# NCU01511, Urease accessory protein ureG in Neurospora crassa

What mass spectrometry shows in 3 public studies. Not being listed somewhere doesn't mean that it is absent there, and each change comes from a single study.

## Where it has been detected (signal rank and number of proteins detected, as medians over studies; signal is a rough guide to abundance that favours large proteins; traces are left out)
cultured cells: #740 of 3200 (2 studies, 720 to 780)
conidia: #1100 of 3600 (1 study)
mycelium: #1100 of 3600 (1 study)